**Daphnia magna Talin-2 (APZ42_011576) [A0A162STT1]**

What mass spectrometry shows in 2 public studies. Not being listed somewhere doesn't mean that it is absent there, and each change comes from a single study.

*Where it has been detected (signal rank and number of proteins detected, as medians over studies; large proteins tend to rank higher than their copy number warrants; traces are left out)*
- whole organism — #240 of 2300 (1 study)
- whole body — #1100 of 4400 (1 study)
- gut — #1700 of 5000 (1 study)